# HINT3 – Adenosine 5'-monophosphoramidase HINT3 in Macaca mulatta [F6ZLK6]

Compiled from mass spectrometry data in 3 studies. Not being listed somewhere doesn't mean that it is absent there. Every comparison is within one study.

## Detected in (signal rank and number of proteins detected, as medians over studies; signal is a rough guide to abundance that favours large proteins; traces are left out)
• hypothalamus | #1300 of 6100 (1 study)
• seminal plasma | #740 of 1600 (1 study)
• supramarginal gyrus | #1600 of 6200 (1 study)
• superior temporal gyrus | #1700 of 6000 (1 study)
• primary visual cortex | #780 of 1200 (1 study)
• hippocampus | #2100 of 5800 (1 study)
• frontal pole | #2100 of 6000 (1 study)
• pituitary gland | #2600 of 7200 (1 study)
• cecum | #3000 of 6500 (1 study)
• pancreas | #2800 of 5300 (1 study)
• femoral vein | #2200 of 3300 (1 study)
• fallopian tube | #3200 of 6400 (1 study)
• aortic arch | #2800 of 4800 (1 study)
• kidney | #3300 of 5900 (1 study)
• uterus | #3100 of 4800 (1 study)
• thymus | #3700 of 6800 (1 study)
• skin of back | #3300 of 5300 (1 study)
• stomach | #3700 of 6600 (1 study)
• carotid artery | #3100 of 4500 (1 study)
• lung | #3800 of 6200 (1 study)
• duodenum | #3900 of 5900 (1 study)
• adrenal gland | #4400 of 7100 (1 study)